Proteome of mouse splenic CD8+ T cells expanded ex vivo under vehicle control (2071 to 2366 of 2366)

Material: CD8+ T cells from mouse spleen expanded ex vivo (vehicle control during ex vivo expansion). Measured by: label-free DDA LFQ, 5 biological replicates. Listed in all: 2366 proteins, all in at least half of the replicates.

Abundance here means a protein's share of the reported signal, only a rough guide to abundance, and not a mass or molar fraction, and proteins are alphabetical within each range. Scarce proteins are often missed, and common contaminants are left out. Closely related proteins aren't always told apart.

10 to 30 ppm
• Adap1, ArfGAP with dual PH domains 1
• Adgre5, Adhesion G protein-coupled receptor E5
• Ak3, GTP:AMP phosphotransferase AK3, mitochondrial
• Ap2a1, AP-2 complex subunit alpha-1
• Atp6v1h, V-type proton ATPase subunit H
• Bid, BH3-interacting domain death agonist
• Bles03, UPF0696 protein C11orf68 homolog
• Bola1, BolA-like protein 1
• Ccs, Copper chaperone for superoxide dismutase
• Cd2bp2, CD2 antigen cytoplasmic tail-binding protein 2
• Cdc23, Cell division cycle protein 23 homolog
• Cdk5, Cyclin-dependent kinase 5
• Chm, Rab proteins geranylgeranyltransferase component A 1
• Cip2a, Protein CIP2A
• Clybl, Citramalyl-CoA lyase, mitochondrial
• Commd3, COMM domain-containing protein 3
• Cwf19l1, CWF19-like protein 1
• Daxx, Death domain-associated protein 6
• Dbr1, Lariat debranching enzyme
• Dbt, Lipoamide acyltransferase component of branched-chain alpha-keto acid dehydrogenase complex, mitochondrial
• Dgkz, Diacylglycerol kinase zeta
• Dph5, Diphthine methyl ester synthase
• Drg2, Developmentally-regulated GTP-binding protein 2
• Eif2b1, Translation initiation factor eIF2B subunit alpha
• Gak, Cyclin-G-associated kinase
• Gale, UDP-glucose 4-epimerase
• Gsdmd, Gasdermin-D
• Gsk3a, Glycogen synthase kinase-3 alpha
• Gtf2e1, General transcription factor IIE subunit 1
• Hccs, Holocytochrome c-type synthase
• Leo1, RNA polymerase-associated protein LEO1
• Lsm1, U6 snRNA-associated Sm-like protein LSm1
• Mettl26, Methyltransferase-like 26
• Mre11, Double-strand break repair protein MRE11
• Mrpl21, Large ribosomal subunit protein bL21m
• Mrpl38, Large ribosomal subunit protein mL38
• Mtdh, Protein LYRIC
• Mtx1, Metaxin-1
• Myef2, Myelin expression factor 2
• Naa25, N-alpha-acetyltransferase 25, NatB auxiliary subunit
• Nfatc1, Nuclear factor of activated T-cells, cytoplasmic 1
• Nfyc, Nuclear transcription factor Y subunit gamma
• Noc2l, Nucleolar complex protein 2 homolog
• Nrf1, Nuclear respiratory factor 1
• Ntmt1, N-terminal Xaa-Pro-Lys N-methyltransferase 1
• Pdcd11, Protein RRP5 homolog
• Plbd2, Putative phospholipase B-like 2
• Plek, Pleckstrin
• Pofut1, GDP-fucose protein O-fucosyltransferase 1
• Prp4k, Serine/threonine-protein kinase PRP4 homolog
• Psmg2, Proteasome assembly chaperone 2
• Ptcd3, Small ribosomal subunit protein mS39
• Ptpn7, Tyrosine-protein phosphatase non-receptor type 7
• Pygl, Glycogen phosphorylase, liver form
• Rab1a, Ras-related protein Rab-1A
• Rasa3, Ras GTPase-activating protein 3
• Rassf2, Ras association domain-containing protein 2
• Rbm26, RNA-binding protein 26
• Ric8a, Chaperone Ric-8A
• Rpn2, Dolichyl-diphosphooligosaccharide--protein glycosyltransferase subunit 2
• Saal1, Protein SAAL1
• Scly, Selenocysteine lyase
• Sec24a, Protein transport protein Sec24A
• Sec24d, SEC24 homolog D, COPII coat complex component
• Sh2d2a, SH2 domain-containing protein 2A
• Sil1, Nucleotide exchange factor SIL1
• Slbp, Histone RNA hairpin-binding protein
• Slc7a1, High affinity cationic amino acid transporter 1
• Srp19, Signal recognition particle 19 kDa protein
• Taf15, TAF15 RNA polymerase II, TATA box binding protein (TBP)-associated factor
• Taok3, Serine/threonine-protein kinase TAO3
• Tbc1d1, TBC1 domain family member 1
• Trmt5, tRNA (guanine(37)-N(1))-methyltransferase
• Ube2h, Ubiquitin-conjugating enzyme E2 H
• Utp3, Something about silencing protein 10
• Vat1, Synaptic vesicle membrane protein VAT-1 homolog
• Wdr44, WD repeat-containing protein 44

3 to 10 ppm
• Abitram, Protein Abitram
• Acad9, Complex I assembly factor ACAD9, mitochondrial
• Acot13, Acyl-coenzyme A thioesterase 13
• Actr10, Actin-related protein 10
• Adss1, Adenylosuccinate synthetase isozyme 1
• Agfg2, Arf-GAP domain and FG repeat-containing protein 2
• Aldh2, Aldehyde dehydrogenase, mitochondrial
• Anapc5, Anaphase-promoting complex subunit 5
• Ankrd52, Serine/threonine-protein phosphatase 6 regulatory ankyrin repeat subunit C
• Arfgap2, ADP-ribosylation factor GTPase-activating protein 2
• Arhgap25, Rho GTPase-activating protein 25
• Arl2, ADP-ribosylation factor-like protein 2
• Armc1, Armadillo repeat-containing protein 1
• Armc6, Armadillo repeat-containing protein 6
• Armc8, Armadillo repeat-containing protein 8
• Arpc1a, Actin-related protein 2/3 complex subunit 1A
• Asah1, Acid ceramidase
• Aspscr1, Tether containing UBX domain for GLUT4
• Atg4b, Cysteine protease ATG4B
• Atg7, Ubiquitin-like modifier-activating enzyme ATG7
• Atl3, Atlastin-3
• Bacc1, BPTF-associated chromatin complex component 1
• Bckdk, Branched-chain alpha-ketoacid dehydrogenase kinase
• Brox, BRO1 domain-containing protein BROX
• Carhsp1, Calcium-regulated heat stable protein 1
• Casp6, Caspase-6
• Cdk2ap1/Cdk2ap2, Cyclin-dependent kinase 2-associated protein 1
• Cert1, Ceramide transfer protein
• Cirbp, Cold-inducible RNA-binding protein
• Ckap5, Cytoskeleton-associated protein 5
• Cmc1, COX assembly mitochondrial protein homolog
• Cmss1, Protein CMSS1
• Cnot7, CCR4-NOT transcription complex subunit 7
• Cops7b, COP9 signalosome complex subunit 7b
• Cpt2, Carnitine O-palmitoyltransferase 2, mitochondrial
• Dcaf1, DDB1- and CUL4-associated factor 1
• Dglucy, D-glutamate cyclase, mitochondrial
• Dhps, Deoxyhypusine synthase
• Dhrs1, Dehydrogenase/reductase SDR family member 1
• Dnaaf5, Dynein axonemal assembly factor 5
• Dnajc10, DnaJ homolog subfamily C member 10
• Dus3l, tRNA-dihydrouridine(47) synthase [NAD(P)(+)]-like
• Dynlt1, Dynein light chain Tctex-type 1
• Eefsec, Selenocysteine-specific elongation factor
• Eif1ad, Probable RNA-binding protein EIF1AD
• Eif4g3, Eukaryotic translation initiation factor 4 gamma 3
• Esf1, ESF1 homolog
• Ezh2, Histone-lysine N-methyltransferase EZH2
• Faf1, FAS-associated factor 1
• Fanci, Fanconi anemia group I protein homolog
• Flii, Protein flightless-1 homolog
• Fryl, FRY like transcription coactivator
• Fto, Alpha-ketoglutarate-dependent dioxygenase FTO
• Fxn, Frataxin, mitochondrial
• Gabarap/Gabarapl1, Gamma-aminobutyric acid receptor-associated protein
• Gatd1, Glutamine amidotransferase-like class 1 domain-containing protein 1
• Gba1, Lysosomal acid glucosylceramidase
• Gga1, ADP-ribosylation factor-binding protein GGA1
• Ggct, Gamma-glutamylcyclotransferase
• Gimap8, GTPase IMAP family member 8
• Glmn, Glomulin
• Glrx5, Glutaredoxin-related protein 5, mitochondrial
• Gmip, GEM-interacting protein
• Gmpr2, GMP reductase 2
• Golph3, Golgi phosphoprotein 3
• Gyg1, Glycogenin-1
• Heatr5b, HEAT repeat-containing protein 5B
• Hsd17b8, (3R)-3-hydroxyacyl-CoA dehydrogenase
• Hsdl2, Hydroxysteroid dehydrogenase-like protein 2
• Idh1, Isocitrate dehydrogenase [NADP] cytoplasmic
• Ifngr1, Interferon gamma receptor 1
• Igbp1, Immunoglobulin-binding protein 1
• Igkc, Immunoglobulin kappa constant
• Ikbkb, Inhibitor of nuclear factor kappa-B kinase subunit beta
• Ints10, Integrator complex subunit 10
• Ints14, Integrator complex subunit 14
• Ints2, Integrator complex subunit 2
• Ints4, Integrator complex subunit 4
• Ints5, Integrator complex subunit 5
• Iqgap2, Ras GTPase-activating-like protein IQGAP2
• Ist1, IST1 homolog
• Itgb7, Integrin beta-7
• Iws1, Protein IWS1 homolog
• Jmjd6, Bifunctional arginine demethylase and lysyl-hydroxylase JMJD6
• Jund, Transcription factor JunD
• Kdm3b, Lysine-specific demethylase 3B
• Kntc1, Kinetochore-associated protein 1
• Kras, GTPase KRas
• Lactb2, Endoribonuclease LACTB2
• Lage3, EKC/KEOPS complex subunit Lage3
• Las1l, Ribosomal biogenesis protein LAS1L
• Ldhb, L-lactate dehydrogenase B chain
• Ldlr, Low-density lipoprotein receptor
• Lmna, Prelamin-A/C
• Lrrc59, Leucine-rich repeat-containing protein 59
• Mad1l1, Mitotic spindle assembly checkpoint protein MAD1
• Map2k4, Dual specificity mitogen-activated protein kinase kinase 4
• Mapk9, Mitogen-activated protein kinase 9
• Mapre2, Microtubule-associated protein RP/EB family member 2
• Mbd3, Methyl-CpG-binding domain protein 3
• Med23, Mediator of RNA polymerase II transcription subunit 23
• Mesd, LRP chaperone MESD
• Mettl13, eEF1A lysine and N-terminal methyltransferase
• Mnat1, CDK-activating kinase assembly factor MAT1
• Mon2, Protein MON2 homolog
• Morc3, MORC family CW-type zinc finger protein 3
• Mpp1, 55 kDa erythrocyte membrane protein
• Mrpl10, Large ribosomal subunit protein uL10m
• Mrpl13, Large ribosomal subunit protein uL13m
• Mrpl39, Large ribosomal subunit protein mL39
• Mrpl49, Large ribosomal subunit protein mL49
• Mrps30, Large ribosomal subunit protein mL65
• Mrps5, Small ribosomal subunit protein uS5m
• Mrps9, Small ribosomal subunit protein uS9m
• Msi2, RNA-binding protein Musashi homolog 2
• Mta3, Metastasis-associated protein MTA3
• Mzb1, Marginal zone B- and B1-cell-specific protein
• Naga, Alpha-N-acetylgalactosaminidase
• Ncapg2, Condensin-2 complex subunit G2
• Ncdn, Neurochondrin
• Ndufa12, NADH dehydrogenase [ubiquinone] 1 alpha subcomplex subunit 12
• Ndufb1, NADH dehydrogenase [ubiquinone] 1 beta subcomplex subunit 1
• Ndufs8, NADH dehydrogenase [ubiquinone] iron-sulfur protein 8, mitochondrial
• Nelfcd, Negative elongation factor D
• Nit1, Deaminated glutathione amidase
• Nol12, Nucleolar protein 12
• Nol8, Nucleolar protein 8
• Nosip, Nitric oxide synthase-interacting protein
• Nsun5, 28S rRNA (cytosine-C(5))-methyltransferase
• Nt5c2, Cytosolic purine 5'-nucleotidase
• Nudcd3, NudC domain-containing protein 3
• Ociad1, OCIA domain-containing protein 1
• Otulin, Ubiquitin thioesterase otulin
• Paip2/Paip2b, Polyadenylate-binding protein-interacting protein 2
• Pcif1, mRNA (2'-O-methyladenosine-N(6)-)-methyltransferase
• Pdcl, Phosducin-like protein
• Pef1, Peflin
• Pelo, Protein pelota homolog
• Pes1, Pescadillo homolog
• Phax, Phosphorylated adapter RNA export protein
• Plcg2, 1-phosphatidylinositol 4,5-bisphosphate phosphodiesterase gamma-2
• Plod2, Procollagen-lysine,2-oxoglutarate 5-dioxygenase 2
• Pno1, RNA-binding protein PNO1
• Ppil2, RING-type E3 ubiquitin-protein ligase PPIL2
• Ppp2r5a, Serine/threonine-protein phosphatase 2A 56 kDa regulatory subunit alpha isoform
• Prkab1, 5'-AMP-activated protein kinase subunit beta-1
• Prmt7, Protein arginine N-methyltransferase 7
• Prpf38b, Pre-mRNA-splicing factor 38B
• Ptgr2, Prostaglandin reductase 2
• Pum3, Pumilio homolog 3
• Pus10, tRNA pseudouridine synthase Pus10
• Qki, KH domain-containing RNA-binding protein QKI
• Rab8b, Ras-related protein Rab-8B
• Rassf5, Ras association domain-containing protein 5
• Rbl1, Retinoblastoma-like protein 1
• Rbms1, RNA-binding motif, single-stranded-interacting protein 1
• Rcn1, Reticulocalbin-1
• Reep5, Receptor expression-enhancing protein 5
• Reps1, RalBP1-associated Eps domain-containing protein 1
• Rgs10, Regulator of G-protein signaling 10
• Rgs3, Regulator of G-protein signaling 3
• Rnf126, E3 ubiquitin-protein ligase RNF126
• Rragc/Rragd, Ras-related GTP-binding protein C
• Rrp1, Ribosomal RNA processing protein 1 homolog A
• Rrp7a, Ribosomal RNA-processing protein 7 homolog A
• Rrp8, Ribosomal RNA-processing protein 8
• Scfd2, Sec1 family domain-containing protein 2
• Sec23a, Protein transport protein Sec23A
• Senp3, Sentrin-specific protease 3
• Skap1, Src kinase-associated phosphoprotein 1
• Slc25a22, Mitochondrial glutamate carrier 1
• Slc4a1ap, Solute carrier family 4 (anion exchanger), member 1, adaptor protein
• Snx27, Sorting nexin-27
• Stard4, StAR-related lipid transfer protein 4
• Stat2, Signal transducer and activator of transcription 2
• Stat6, Signal transducer and transcription activator 6
• Stk38, Serine/threonine-protein kinase 38
• Syap1, Synapse-associated protein 1
• Thada, tRNA (32-2'-O)-methyltransferase regulator THADA
• Tnfrsf18, Tumor necrosis factor receptor superfamily member 18
• Toe1, Target of EGR1 protein 1
• Tollip, Toll-interacting protein
• Tprkb, EKC/KEOPS complex subunit Tprkb
• Traf3ip3, TRAF3-interacting JNK-activating modulator
• Trappc2, Trafficking protein particle complex subunit 2
• Trim12c, Tripartite motif-containing 12C
• Trip12, E3 ubiquitin-protein ligase TRIP12
• Txnl4a, Thioredoxin-like protein 4A
• Uap1, UDP-N-acetylhexosamine pyrophosphorylase
• Ube2g1, Ubiquitin-conjugating enzyme E2 G1
• Ube2o, (E3-independent) E2 ubiquitin-conjugating enzyme UBE2O
• Ube4b, Ubiquitin conjugation factor E4 B
• Ubl4a, Ubiquitin-like protein 4A
• Ubl7, Ubiquitin-like protein 7
• Ubr5, E3 ubiquitin-protein ligase UBR5
• Ufsp2, Ufm1-specific protease 2
• Usp39, Ubiquitin carboxyl-terminal hydrolase 39
• Vamp8, Vesicle-associated membrane protein 8
• Vwa5a, von Willebrand factor A domain-containing protein 5A
• Wtap, Pre-mRNA-splicing regulator WTAP
• Ykt6, Synaptobrevin homolog YKT6
• Ythdc1, YTH domain-containing protein 1
• Zmiz1/Zmiz2, Zinc finger MIZ domain-containing protein 1
• Znf330, Zinc finger protein 330
• Znf593, Zinc finger protein 593

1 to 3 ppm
• Fut8, Alpha-(1,6)-fucosyltransferase
• Gemin4, Gem (Nuclear organelle) associated protein 4
• Gins2, DNA replication complex GINS protein PSF2
• Hdhd5, Haloacid dehalogenase-like hydrolase domain-containing 5
• Lrba, Lipopolysaccharide-responsive and beige-like anchor protein
• Med4, Mediator of RNA polymerase II transcription subunit 4
• Mettl1, tRNA (guanine-N(7)-)-methyltransferase
• Nat10, RNA cytidine acetyltransferase
• Pcnt, Pericentrin
• Rcl1, RNA 3'-terminal phosphate cyclase-like protein
• Stt3a, Dolichyl-diphosphooligosaccharide--protein glycosyltransferase subunit STT3A
• Tgs1, Trimethylguanosine synthase
• Ube4a, Ubiquitin conjugation factor E4 A
• Vps18, Vacuolar protein sorting-associated protein 18 homolog